**Remodeling and spacing factor 1 (RSF1), Bos taurus**

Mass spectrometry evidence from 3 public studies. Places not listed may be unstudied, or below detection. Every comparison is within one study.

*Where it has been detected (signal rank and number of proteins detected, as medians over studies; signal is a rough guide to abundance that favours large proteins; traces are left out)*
- arcuate nucleus: rank 1300 of 4300 (1 study)
- testis: rank 1600 of 4400 (1 study)
- sperm: rank 1100 of 1700 (1 study)